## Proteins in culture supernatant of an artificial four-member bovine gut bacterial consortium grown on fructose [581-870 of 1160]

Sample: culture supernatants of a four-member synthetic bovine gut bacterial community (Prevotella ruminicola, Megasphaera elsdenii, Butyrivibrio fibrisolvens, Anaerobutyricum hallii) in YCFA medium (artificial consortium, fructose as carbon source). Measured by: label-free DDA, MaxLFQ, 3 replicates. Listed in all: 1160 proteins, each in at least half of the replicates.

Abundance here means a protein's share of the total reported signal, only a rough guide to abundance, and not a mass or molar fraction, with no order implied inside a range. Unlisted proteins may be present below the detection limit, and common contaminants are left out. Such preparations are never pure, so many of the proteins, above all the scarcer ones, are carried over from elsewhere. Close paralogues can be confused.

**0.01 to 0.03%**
- AVO73480.1 translational GTPase TypA from Megasphaera elsdenii
- AVO73736.1 LL-diaminopimelate aminotransferase from Megasphaera elsdenii
- AVO73804.1 hypothetical protein C6362_01915 from Megasphaera elsdenii
- AVO73840.1 RnfABCDGE type electron transport complex subunit G from Megasphaera elsdenii
- AVO73846.1 FprA family A-type flavoprotein from Megasphaera elsdenii
- AVO73923.1 rubrerythrin family protein from Megasphaera elsdenii
- AVO73960.1 shikimate dehydrogenase from Megasphaera elsdenii
- AVO74018.1 4-hydroxybutyryl-CoA dehydratase from Megasphaera elsdenii
- AVO74036.1 ATP-binding protein from Megasphaera elsdenii
- AVO74046.1 GGGtGRT protein from Megasphaera elsdenii
- AVO74047.1 hypothetical protein C6362_03280 from Megasphaera elsdenii
- AVO74231.1 phosphoribosylformylglycinamidine synthase from Megasphaera elsdenii
- AVO74232.1 30S ribosomal protein S6 from Megasphaera elsdenii
- AVO74300.1 lactate utilization protein C from Megasphaera elsdenii
- AVO74387.1 elongation factor Tu from Megasphaera elsdenii
- AVO74416.1 30S ribosomal protein S7 from Megasphaera elsdenii
- AVO74428.1 30S ribosomal protein S3 from Megasphaera elsdenii
- AVO74484.1 orotidine-5'-phosphate decarboxylase from Megasphaera elsdenii
- AVO74522.1 Rrf2 family transcriptional regulator from Megasphaera elsdenii
- AVO74620.1 pyruvate:ferredoxin (flavodoxin) oxidoreductase from Megasphaera elsdenii
- AVO74805.1 trigger factor from Megasphaera elsdenii
- AVO74836.1 S-layer homology domain-containing protein from Megasphaera elsdenii
- AVO75063.1 30S ribosomal protein S15 from Megasphaera elsdenii
- AVO75195.1 F0F1 ATP synthase subunit beta from Megasphaera elsdenii
- AVO75285.1 ribosome recycling factor from Megasphaera elsdenii
- AVO75468.1 DUF541 domain-containing protein from Megasphaera elsdenii
- SHH02238.1 aspartate-semialdehyde dehydrogenase from Butyrivibrio fibrisolvens
- SHH02919.1 dihydroxy-acid dehydratase from Butyrivibrio fibrisolvens
- SHH03328.1 hypothetical protein SAMN02745229_00046 from Butyrivibrio fibrisolvens
- SHH03747.1 Formate-tetrahydrofolate ligase from Butyrivibrio fibrisolvens
- SHH03942.1 glucose-1-phosphate adenylyltransferase from Butyrivibrio fibrisolvens
- SHH03981.1 glucose-1-phosphate adenylyltransferase from Butyrivibrio fibrisolvens
- SHH12083.1 Leucyl aminopeptidase (aminopeptidase T) from Butyrivibrio fibrisolvens
- SHH12656.1 oligoendopeptidase, M3 family from Butyrivibrio fibrisolvens
- SHH12883.1 oligoendopeptidase F from Butyrivibrio fibrisolvens
- SHH13842.1 cystathione beta-lyase from Butyrivibrio fibrisolvens
- SHH41388.1 hypothetical protein SAMN02745229_00381 from Butyrivibrio fibrisolvens
- SHH41887.1 orotate phosphoribosyltransferase from Butyrivibrio fibrisolvens
- SHH42085.1 zinc-ribbon domain-containing protein from Butyrivibrio fibrisolvens
- SHH42400.1 Acyl-CoA synthetase (AMP-forming)/AMP-acid ligase II from Butyrivibrio fibrisolvens
- SHH42471.1 pseudouridine kinase from Butyrivibrio fibrisolvens
- SHH42765.1 ACT domain-containing protein from Butyrivibrio fibrisolvens
- SHH43070.1 NAD+ synthase from Butyrivibrio fibrisolvens
- SHH46371.1 hypothetical protein SAMN02745229_00503 from Butyrivibrio fibrisolvens
- SHH47725.1 condensin subunit Smc from Butyrivibrio fibrisolvens
- SHH48736.1 ribose-phosphate pyrophosphokinase from Butyrivibrio fibrisolvens
- SHH52618.1 transcriptional regulator, DeoR family from Butyrivibrio fibrisolvens
- SHH52696.1 PTS system, fructose-specific IIC component from Butyrivibrio fibrisolvens
- SHH53941.1 peptide/nickel transport system substrate-binding protein from Butyrivibrio fibrisolvens
- SHH55110.1 PmbA protein from Butyrivibrio fibrisolvens
- SHH55143.1 TldD protein from Butyrivibrio fibrisolvens
- SHH55323.1 raffinose/stachyose/melibiose transport system substrate-binding protein from Butyrivibrio fibrisolvens
- SHH56809.1 DNA-binding transcriptional regulator, MerR family from Butyrivibrio fibrisolvens
- SHH66976.1 phosphinothricin acetyltransferase from Butyrivibrio fibrisolvens
- SHH67167.1 methyl-accepting chemotaxis protein from Butyrivibrio fibrisolvens
- SHH68784.1 pantoate--beta-alanine ligase from Butyrivibrio fibrisolvens
- SHH68815.1 3-methyl-2-oxobutanoate hydroxymethyltransferase from Butyrivibrio fibrisolvens
- SHH69128.1 putative multiple sugar transport system ATP-binding protein from Butyrivibrio fibrisolvens
- SHH70451.1 L-ribulose-5-phosphate 4-epimerase from Butyrivibrio fibrisolvens
- SHH82946.1 anthranilate synthase component 2 from Butyrivibrio fibrisolvens
- SHH83031.1 aspartate carbamoyltransferase regulatory subunit from Butyrivibrio fibrisolvens
- SHH83542.1 chorismate mutase from Butyrivibrio fibrisolvens
- SHH83675.1 septum formation protein from Butyrivibrio fibrisolvens
- SHH83816.1 hypothetical protein SAMN02745229_00950 from Butyrivibrio fibrisolvens
- SHH88659.1 tRNA-2-methylthio-N6-dimethylallyladenosine synthase from Butyrivibrio fibrisolvens
- SHH89561.1 Cytidylate kinase from Butyrivibrio fibrisolvens
- SHH94113.1 tRNA pseudouridine38-40 synthase from Butyrivibrio fibrisolvens
- SHH94227.1 tryptophanyl-tRNA synthetase from Butyrivibrio fibrisolvens
- SHH94402.1 carbamoyl-phosphate synthase large subunit from Butyrivibrio fibrisolvens
- SHI03499.1 HAD-superfamily phosphatase, subfamily IIIC/FkbH-like domain-containing protein from Butyrivibrio fibrisolvens
- SHI03554.1 UDP-4-amino-4-deoxy-L-arabinose formyltransferase / UDP-glucuronic acid dehydrogenase (UDP-4-keto-hexauronic acid decarboxylating) from Butyrivibrio fibrisolvens
- SHI03810.1 dTDP-4-amino-4,6-dideoxygalactose transaminase from Butyrivibrio fibrisolvens
- SHI04668.1 large subunit ribosomal protein L9 from Butyrivibrio fibrisolvens
- SHI05024.1 single-strand DNA-binding protein from Butyrivibrio fibrisolvens
- SHI05075.1 NAD-dependent deacetylase from Butyrivibrio fibrisolvens
- SHI11162.1 protein-tyrosine phosphatase from Butyrivibrio fibrisolvens
- SHI11229.1 molecular chaperone HtpG from Butyrivibrio fibrisolvens
- SHI11301.1 adenylosuccinate lyase from Butyrivibrio fibrisolvens
- SHI11599.1 alpha-galactosidase from Butyrivibrio fibrisolvens
- SHI11854.1 D-tyrosyl-tRNA(Tyr) deacylase from Butyrivibrio fibrisolvens
- SHI11899.1 uridine kinase from Butyrivibrio fibrisolvens
- SHI13530.1 Helix-turn-helix from Butyrivibrio fibrisolvens
- SHI13586.1 DNA helicase-2 / ATP-dependent DNA helicase PcrA from Butyrivibrio fibrisolvens
- SHI15143.1 homoserine O-succinyltransferase from Butyrivibrio fibrisolvens
- SHI15155.1 DNA ligase (NAD+) from Butyrivibrio fibrisolvens
- SHI15366.1 two-component system, chemotaxis family, response regulator CheB from Butyrivibrio fibrisolvens
- SHI17607.1 hypothetical protein SAMN02745229_01871 from Butyrivibrio fibrisolvens
- SHI17832.1 UDP-N-acetylglucosamine 1-carboxyvinyltransferase from Butyrivibrio fibrisolvens
- SHI18379.1 simple sugar transport system substrate-binding protein from Butyrivibrio fibrisolvens
- SHI20062.1 D-alanine-D-alanine ligase from Butyrivibrio fibrisolvens
- SHI20117.1 putative hydrolase from Butyrivibrio fibrisolvens
- SHI20392.1 dTDP-4-dehydrorhamnose reductase from Butyrivibrio fibrisolvens
- SHI20431.1 flagellar operon protein TIGR03826 from Butyrivibrio fibrisolvens
- SHI20589.1 putative protease from Butyrivibrio fibrisolvens
- SHI20707.1 cysteine desulfurase from Butyrivibrio fibrisolvens
- SHI20792.1 molecular chaperone GrpE from Butyrivibrio fibrisolvens
- SHI21747.1 2-enoate reductase from Butyrivibrio fibrisolvens
- SHI21763.1 enolase from Butyrivibrio fibrisolvens
- SHI22822.1 ketol-acid reductoisomerase from Butyrivibrio fibrisolvens
- SHI22842.1 3-isopropylmalate/(R)-2-methylmalate dehydratase small subunit from Butyrivibrio fibrisolvens
- SHI22849.1 Chromosome partitioning ATPase, Mrp family, contains Fe-S cluster from Butyrivibrio fibrisolvens
- SHI23085.1 Uncharacterized conserved protein YloU, alkaline shock protein (Asp23) family from Butyrivibrio fibrisolvens
- SHI23123.1 EDD domain protein, DegV family from Butyrivibrio fibrisolvens
- SHI23160.1 hypothetical protein SAMN02745229_02248 from Butyrivibrio fibrisolvens
- SHI23258.1 radical SAM family uncharacterized protein from Butyrivibrio fibrisolvens
- SHI23265.1 radical SAM-linked protein from Butyrivibrio fibrisolvens
- SHI23363.1 ribosome-associated protein from Butyrivibrio fibrisolvens
- SHI24149.1 hypothetical protein SAMN02745229_02313 from Butyrivibrio fibrisolvens
- SHI24225.1 redox-sensing transcriptional repressor from Butyrivibrio fibrisolvens
- SHI24404.1 prephenate dehydrogenase from Butyrivibrio fibrisolvens
- SHI24461.1 indolepyruvate ferredoxin oxidoreductase beta subunit from Butyrivibrio fibrisolvens
- SHI24479.1 phenylacetate-CoA ligase from Butyrivibrio fibrisolvens
- SHI24493.1 Aspartyl aminopeptidase from Butyrivibrio fibrisolvens
- SHI25337.1 2-C-methyl-D-erythritol 2,4-cyclodiphosphate synthase from Butyrivibrio fibrisolvens
- SHI25410.1 EDD domain protein, DegV family from Butyrivibrio fibrisolvens
- SHI25540.1 glycine hydroxymethyltransferase from Butyrivibrio fibrisolvens
- SHI25858.1 fumarate hydratase subunit alpha from Butyrivibrio fibrisolvens
- SHI25992.1 cysteine desulfurase / selenocysteine lyase from Butyrivibrio fibrisolvens
- SHI26914.1 transcription antitermination protein nusG from Butyrivibrio fibrisolvens
- SHI27000.1 large subunit ribosomal protein L3 from Butyrivibrio fibrisolvens
- SHI27016.1 large subunit ribosomal protein L2 from Butyrivibrio fibrisolvens
- SHI27138.1 small subunit ribosomal protein S13 from Butyrivibrio fibrisolvens
- SHI27198.1 small subunit ribosomal protein S9 from Butyrivibrio fibrisolvens
- SHI27317.1 hypothetical protein SAMN02745229_02634 from Butyrivibrio fibrisolvens
- SHI28308.1 Glycosyltransferase, GT2 family from Butyrivibrio fibrisolvens
- SHI28314.1 Methyltransferase domain-containing protein from Butyrivibrio fibrisolvens
- SHI28415.1 acetolactate synthase-1/2/3 large subunit from Butyrivibrio fibrisolvens
- SHI28465.1 UDP-galactopyranose mutase from Butyrivibrio fibrisolvens
- SHI28575.1 pyruvate formate lyase activating enzyme from Butyrivibrio fibrisolvens
- SHI28617.1 Phosphomannomutase from Butyrivibrio fibrisolvens
- SHI29420.1 hypoxanthine phosphoribosyltransferase from Butyrivibrio fibrisolvens
- SHI31071.1 dTDP-4-amino-4,6-dideoxygalactose transaminase from Butyrivibrio fibrisolvens
- SHI31303.1 4Fe-4S single cluster domain-containing protein from Butyrivibrio fibrisolvens
- SHI31434.1 glucose-1-phosphate cytidylyltransferase from Butyrivibrio fibrisolvens
- SHI32494.1 Glycosyltransferase family 10 (fucosyltransferase) C-term from Butyrivibrio fibrisolvens
- SHI32867.1 hypothetical protein SAMN02745229_02916 from Butyrivibrio fibrisolvens
- SHI38194.1 beta-1,4-mannooligosaccharide/beta-1,4-mannosyl-N-acetylglucosamine phosphorylase from Butyrivibrio fibrisolvens
- SHI38938.1 metallo-beta-lactamase family protein from Butyrivibrio fibrisolvens
- SHI39633.1 methylenetetrahydrofolate dehydrogenase (NADP+) / methenyltetrahydrofolate cyclohydrolase from Butyrivibrio fibrisolvens
- SHI40302.1 protein CcmA, bactofilin family from Butyrivibrio fibrisolvens
- SHI42067.1 23S rRNA (cytosine1962-C5)-methyltransferase from Butyrivibrio fibrisolvens
- SHI43309.1 zinc-ribbon domain-containing protein from Butyrivibrio fibrisolvens
- SHI43537.1 starch phosphorylase from Butyrivibrio fibrisolvens
- SHI45374.1 hypothetical protein SAMN02745229_03103 from Butyrivibrio fibrisolvens
- SHI46494.1 5-(carboxyamino)imidazole ribonucleotide mutase from Butyrivibrio fibrisolvens
- SHI46619.1 phosphoribosylamine--glycine ligase from Butyrivibrio fibrisolvens
- SHI46748.1 ATP-dependent Clp protease ATP-binding subunit ClpC from Butyrivibrio fibrisolvens
- SHI46784.1 hypothetical protein SAMN02745229_03136 from Butyrivibrio fibrisolvens
- SHI47113.1 Glycosidase from Butyrivibrio fibrisolvens
- SHI48752.1 Protein of unknown function from Butyrivibrio fibrisolvens
- SHI49305.1 3-oxoacyl-[acyl-carrier-protein] reductase from Butyrivibrio fibrisolvens
- SHI49404.1 enoyl-[acyl-carrier protein] reductase II from Butyrivibrio fibrisolvens
- SHI50315.1 ribonucleoside-triphosphate reductase class III catalytic subunit from Butyrivibrio fibrisolvens
- SHI51560.1 unsaturated rhamnogalacturonyl hydrolase from Butyrivibrio fibrisolvens
- SHI53613.1 F-type H+-transporting ATPase subunit beta from Butyrivibrio fibrisolvens
- SHI55519.1 Ig-like domain (group 3) from Butyrivibrio fibrisolvens
- SHI56021.1 DNA gyrase subunit A from Butyrivibrio fibrisolvens
- SHI56063.1 DNA gyrase subunit B from Butyrivibrio fibrisolvens
- SHI58573.1 4-hydroxy-3-methylbut-2-en-1-yl diphosphate synthase from Butyrivibrio fibrisolvens
- SHI59259.1 small subunit ribosomal protein S15 from Butyrivibrio fibrisolvens
- SHI59518.1 NusB antitermination factor from Butyrivibrio fibrisolvens
- SHI59779.1 23S rRNA (cytidine1920-2'-O)/16S rRNA (cytidine1409-2'-O)-methyltransferase from Butyrivibrio fibrisolvens
- SHI70019.1 ABC transporter from Butyrivibrio fibrisolvens
- SHI70475.1 XTP/dITP diphosphohydrolase from Butyrivibrio fibrisolvens
- SHI72715.1 hypothetical protein SAMN02745229_03529 from Butyrivibrio fibrisolvens
- SHI76470.1 Predicted oxidoreductase of the aldo/keto reductase family from Butyrivibrio fibrisolvens
- SHI77667.1 acetolactate synthase, small subunit from Butyrivibrio fibrisolvens
- SHI80781.1 MoxR-like ATPase from Butyrivibrio fibrisolvens
- SHI84443.1 cytidylate kinase from Butyrivibrio fibrisolvens
- SHI85291.1 deoxyribose-phosphate aldolase from Butyrivibrio fibrisolvens
- SHI85472.1 hypothetical protein SAMN02745229_03740 from Butyrivibrio fibrisolvens
- SHI90496.1 DNA-binding response regulator, OmpR family, contains REC and winged-helix (wHTH) domain from Butyrivibrio fibrisolvens
- SHI90616.1 uridine kinase from Butyrivibrio fibrisolvens
- SHI92308.1 homoserine dehydrogenase from Butyrivibrio fibrisolvens
- SHI92549.1 hypothetical protein SAMN02745229_03849 from Butyrivibrio fibrisolvens
- SHI93370.1 alpha-N-arabinofuranosidase from Butyrivibrio fibrisolvens
- SHI93598.1 hypothetical protein SAMN02745229_03861 from Butyrivibrio fibrisolvens
- SHI94539.1 amino acid adenylation domain-containing protein from Butyrivibrio fibrisolvens
- SHI96412.1 Membrane protease subunit, stomatin/prohibitin family, contains C-terminal Zn-ribbon domain from Butyrivibrio fibrisolvens
- SHI97349.1 hypothetical protein SAMN02745229_03920 from Butyrivibrio fibrisolvens
- SHJ01108.1 hypothetical protein SAMN02745229_03969 from Butyrivibrio fibrisolvens
- SHJ03046.1 tagaturonate reductase from Butyrivibrio fibrisolvens
- SHJ03929.1 6,7-dimethyl-8-ribityllumazine synthase from Butyrivibrio fibrisolvens
- SHJ06027.1 transcriptional attenuator, LytR family from Butyrivibrio fibrisolvens
- SHJ08253.1 acetyl-CoA C-acetyltransferase from Butyrivibrio fibrisolvens
- SHJ10832.1 probable phosphoglycerate mutase from Butyrivibrio fibrisolvens
- WP_013063028.1 indolepyruvate oxidoreductase subunit beta
- WP_013063036.1 alpha-L-arabinofuranosidase from Prevotella ruminicola
- WP_013063037.1 FKBP-type peptidyl-prolyl cis-trans isomerase
- WP_013063072.1 30S ribosomal protein S17
- WP_013063112.1 methylmalonyl-CoA mutase from Prevotella ruminicola
- WP_013063174.1 DUF5110 domain-containing protein from Prevotella ruminicola
- WP_013063221.1 aminopeptidase P family protein from Prevotella ruminicola
- WP_013063253.1 hypothetical protein from Prevotella ruminicola
- WP_013063268.1 glycine dehydrogenase subunit 2 from Prevotella ruminicola
- WP_013063338.1 HlyD family secretion protein from Prevotella ruminicola
- WP_013063391.1 translation initiation factor IF-3
- WP_013063435.1 pyridoxal phosphate-dependent aminotransferase
- WP_013063508.1 oxaloacetate decarboxylase from Prevotella ruminicola
- WP_013063513.1 30S ribosomal protein S15
- WP_013063528.1 aminoacyl-histidine dipeptidase from Prevotella ruminicola
- WP_013063529.1 DUF1015 domain-containing protein from Prevotella ruminicola
- WP_013063532.1 30S ribosomal protein S14
- WP_013063542.1 fumarate reductase/succinate dehydrogenase flavoprotein subunit from Prevotella ruminicola
- WP_013063558.1 30S ribosomal protein S9
- WP_013063559.1 aspartate kinase
- WP_013063683.1 flavodoxin family protein
- WP_013063716.1 UDP-glucose 4-epimerase GalE
- WP_013063839.1 valine--tRNA ligase from Prevotella ruminicola
- WP_013063977.1 formate C-acetyltransferase
- WP_013063995.1 alpha-amylase from Prevotella ruminicola
- WP_013064042.1 TonB-dependent receptor from Prevotella ruminicola
- WP_013064110.1 lactate utilization protein from Prevotella ruminicola
- WP_013064196.1 ribosome recycling factor
- WP_013064223.1 TonB-dependent receptor from Prevotella ruminicola
- WP_013064282.1 thiol protease/hemagglutinin prtT from Prevotella ruminicola
- WP_013064323.1 cysteine synthase A
- WP_013064349.1 RagB/SusD family nutrient uptake outer membrane protein from Prevotella ruminicola
- WP_013064365.1 DNA-directed RNA polymerase subunit alpha
- WP_013064421.1 hypothetical protein
- WP_013064431.1 alpha-mannosidase from Prevotella ruminicola
- WP_013064453.1 elongation factor P
- WP_013064532.1 ATP-binding protein
- WP_013064564.1 DUF1573 domain-containing protein
- WP_013064615.1 SDR family oxidoreductase
- WP_013064667.1 proline--tRNA ligase
- WP_013064684.1 NADH peroxidase
- WP_013064713.1 diaminopimelate dehydrogenase
- WP_013064715.1 30S ribosomal protein S10
- WP_013064727.1 L-arabinose isomerase from Prevotella ruminicola
- WP_013064742.1 50S ribosomal protein L6
- WP_013064747.1 30S ribosomal protein S4
- WP_013064787.1 beta-ketoacyl-ACP synthase II from Prevotella ruminicola
- WP_013064788.1 phosphoribosylaminoimidazolesuccinocarboxamide synthase
- WP_013064799.1 surface protein from Prevotella ruminicola
- WP_013064955.1 SIMPL domain-containing protein
- WP_013064961.1 SPFH/Band 7/PHB domain protein
- WP_013065020.1 glutamine-hydrolyzing GMP synthase
- WP_013065030.1 biopolymer transporter ExbD
- WP_013065111.1 hypothetical protein from Prevotella ruminicola
- WP_013065116.1 fumarate hydratase from Prevotella ruminicola
- WP_013065117.1 GLPGLI family protein from Prevotella ruminicola
- WP_013065193.1 DNA-directed RNA polymerase subunit beta
- WP_013065195.1 starch-binding protein from Prevotella ruminicola
- WP_013065198.1 hypothetical protein from Prevotella ruminicola
- WP_013065220.1 glutamine--tRNA ligase/YqeY domain fusion protein
- WP_013065229.1 DUF4494 domain-containing protein from Prevotella ruminicola
- WP_013065238.1 TonB-dependent receptor from Prevotella ruminicola
- WP_013065253.1 aminomethyl-transferring glycine dehydrogenase subunit GcvPA from Prevotella ruminicola
- WP_013065273.1 phosphoribosylformylglycinamidine synthase from Prevotella ruminicola
- WP_013065385.1 glycogen/starch synthase from Prevotella ruminicola
- WP_013065467.1 S9 family peptidase from Prevotella ruminicola
- WP_013065478.1 saccharopine dehydrogenase family protein
- WP_013065481.1 phospho-sugar mutase
- WP_013065488.1 acyl carrier protein
- WP_013065490.1 aminoacyl-histidine dipeptidase from Prevotella ruminicola
- WP_013065500.1 GDP-mannose 4,6-dehydratase
- WP_013065502.1 DUF4975 domain-containing protein from Prevotella ruminicola
- WP_013065504.1 glycoside hydrolase family 97 protein from Prevotella ruminicola
- WP_013065523.1 30S ribosomal protein S2
- WP_013065531.1 MoxR family ATPase
- WP_013065643.1 YebC/PmpR family DNA-binding transcriptional regulator
- WP_013065674.1 DegT/DnrJ/EryC1/StrS family aminotransferase from Prevotella ruminicola
- WP_013065684.1 hypothetical protein from Prevotella ruminicola
- WP_013065688.1 LruC domain-containing protein from Prevotella ruminicola
- WP_013065707.1 2,3-bisphosphoglycerate-independent phosphoglycerate mutase from Prevotella ruminicola
- WP_013065717.1 DUF4957 domain-containing protein from Prevotella ruminicola
- WP_013065720.1 S9 family peptidase
- WP_013065731.1 adenylosuccinate synthase from Prevotella ruminicola
- WP_013065744.1 arabinogalactan endo-1,4-beta-galactosidase from Prevotella ruminicola
- WP_014015875.1 outer membrane protein assembly factor from Megasphaera elsdenii
- WP_028907982.1 porin
- WP_028908504.1 biotin/lipoyl-binding protein
- WP_033149620.1 hypothetical protein from Prevotella ruminicola
- WP_033150052.1 Na(+)-translocating NADH-quinone reductase subunit A
- WP_033150612.1 deoxyribose-phosphate aldolase
- WP_033150869.1 glutamine-hydrolyzing carbamoyl-phosphate synthase small subunit
- WP_041385551.1 hypothetical protein from Prevotella ruminicola
- WP_041385624.1 M3 family metallopeptidase from Prevotella ruminicola
- WP_041386000.1 FprA family A-type flavoprotein from Prevotella ruminicola
- WP_041386329.1 RagB/SusD family nutrient uptake outer membrane protein from Prevotella ruminicola
- WP_049769076.1 hypothetical protein
- WP_049769118.1 hypothetical protein from Prevotella ruminicola
- WP_049769192.1 hypothetical protein from Prevotella ruminicola
- WP_096239028.1 pyruvate:ferredoxin (flavodoxin) oxidoreductase from Anaerobutyricum hallii
- WP_096241211.1 elongation factor Tu from Anaerobutyricum hallii
- WP_143010912.1 hypothetical protein
- WP_143040051.1 DUF4842 domain-containing protein from Prevotella ruminicola
- WP_143040089.1 transglutaminase domain-containing protein from Prevotella ruminicola
- WP_143040133.1 RagB/SusD family nutrient uptake outer membrane protein from Prevotella ruminicola